Mus musculus Zbtb45 – Zinc finger and BTB domain-containing protein 45

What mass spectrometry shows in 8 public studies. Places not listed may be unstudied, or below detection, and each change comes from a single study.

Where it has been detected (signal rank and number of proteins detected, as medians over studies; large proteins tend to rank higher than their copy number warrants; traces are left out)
  astrocytes; rank 4200 of 6100 (1 study)
  B16-F10 cells; rank 4700 of 7400 (1 study)
  hepatoma cells; rank 5300 of 8600 (1 study)
  lung; rank 6400 of 9700 (1 study)

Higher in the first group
  FACS-sorted blood progenitor cells from mice | GATA-2 -77 enhancer mutant vs wild type | 2.3× (n=3)

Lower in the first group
  splenic CD23+ B cells from mice, purified and stimulated in vitro | TLR9 ligand added vs none, in wild-type B cells stimulated with anti-IgM and anti-CD40 | 1.7× (n=4)
  splenic CD23+ B cells from mice, purified and stimulated in vitro | TLR9 ligand added vs none, in Rock1 knockout B cells stimulated with anti-IgM and anti-CD40 | 1.7× (n=4)
  mouse Hepa1-6 hepatoma cells | 6-AN/Cys@ZIF-8 (24 h) vs untreated | 1.6× (n=4)

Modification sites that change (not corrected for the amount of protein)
  S435 phosphorylation (Q52KG4): liver of mice | long-acting glucagon analogue vs vehicle, chow diet | 8.5× lower (n=4)